# BT_4649 DUF4890 domain-containing protein, Bacteroides thetaiotaomicron

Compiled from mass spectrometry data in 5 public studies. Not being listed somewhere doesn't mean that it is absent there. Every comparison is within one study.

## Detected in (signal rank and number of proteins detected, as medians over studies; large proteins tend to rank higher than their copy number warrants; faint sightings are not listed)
  cultured cells (Bacteroides thetaiotaomicron with Agathobacter rectalis)  no. 46 of 2000 (1 study)
  cultured cells  no. 210 of 1900 (4 studies, 45 to 720)

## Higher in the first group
  egg-white protein vs glucose as sole carbon source — Bacteroides thetaiotaomicron VPI-5482 cultures in minimal medium — 1.7-fold (n=3)
  glucose-6-phosphate dehydrogenase (BT1221) deletion vs wild type — outer membrane vesicles from cultures of Bacteroides thetaiotaomicron VPI-5482 — 3.3-fold (n=5)
  BT1221 (G6PDH) deletion vs wild type — whole cells of Bacteroides thetaiotaomicron VPI-5482 — 2.3-fold (n=6)

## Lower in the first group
  ppGpp0 in rokA deletion vs rokA deletion alone — whole cells of Bacteroides thetaiotaomicron VPI-5482 — 3.3-fold (n=5)
  rokA deletion in ppGpp0 background vs ppGpp0 alone — whole cells of Bacteroides thetaiotaomicron VPI-5482 — 4.1-fold (n=6)